**BT_4468 – Arsenate reductase family protein in Bacteroides thetaiotaomicron**

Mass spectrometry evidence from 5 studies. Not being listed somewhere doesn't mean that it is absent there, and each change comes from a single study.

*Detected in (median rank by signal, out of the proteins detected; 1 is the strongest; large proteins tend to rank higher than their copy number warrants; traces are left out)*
cultured cells (Bacteroides thetaiotaomicron with Agathobacter rectalis)  no. 450 of 2000 (1 study)
cultured cells  no. 610 of 1900 (4 studies, 450 to 740)

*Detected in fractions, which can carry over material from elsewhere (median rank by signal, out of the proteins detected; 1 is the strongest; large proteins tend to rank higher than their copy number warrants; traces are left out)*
cultured cells, membranes  no. 710 of 3200 (1 study)